# Drosophila melanogaster Nucleoside diphosphate kinase (awd)

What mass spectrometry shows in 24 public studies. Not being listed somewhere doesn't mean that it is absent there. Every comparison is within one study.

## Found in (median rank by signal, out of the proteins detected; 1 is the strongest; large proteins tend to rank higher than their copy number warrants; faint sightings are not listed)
• S2 cells (Drosophila melanogaster with Cricket paralysis virus); no. 19 of 1400 (1 study)
• S2 cells; no. 21 of 1400 (1 study)
• preblastoderm embryo extract; no. 37 of 2500 (1 study)
• embryo; no. 55 of 1600 (1 study)
• whole body; no. 97 of 3100 (3 studies, 70 to 180)
• testis; no. 180 of 5700 (1 study)
• head; no. 180 of 4600 (4 studies, 78 to 320)
• midgut; no. 130 of 1400 (3 studies, 66 to 130)
• male accessory gland; no. 150 of 1500 (1 study)
• flight muscle; no. 240 of 2200 (1 study)
• S2R+ cells; no. 340 of 4200 (1 study)
• trachea; no. 160 of 700 (1 study)
• larva; no. 540 of 5100 (2 studies, 130 to 960)
• female reproductive tract; no. 320 of 1700 (1 study)
• prepupa; no. 1500 of 6900 (1 study)

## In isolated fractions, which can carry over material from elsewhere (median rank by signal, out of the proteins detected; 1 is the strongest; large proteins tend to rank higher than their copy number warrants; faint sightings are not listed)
• L2-4 cells, cytoplasm; no. 6 of 3300 (1 study)
• L2-4 cells, membranes; no. 10 of 3900 (1 study)
• L2-4 cells, soluble nuclear extract; no. 53 of 3800 (1 study)
• L2-4 cells, chromatin; no. 82 of 3400 (1 study)
• brain, mitochondria; no. 76 of 2000 (1 study)
• S2 cells, lipid droplets; no. 600 of 4100 (1 study)

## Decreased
• P. entomophila infection (16 h) vs uninfected, in dissected guts of adult female Drosophila melanogaster: 1.8x (n=5)
• lgl mutant vs wild type, at 6 h, in intestines of adult Drosophila melanogaster: 2.6x (n=3)
• Fl(2)d knockdown vs lacZ control knockdown, in Drosophila S2R+ cells: 1.8x (n=4)

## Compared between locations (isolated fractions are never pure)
• jump muscle vs flight muscle, in Drosophila melanogaster: 2x lower (n=2)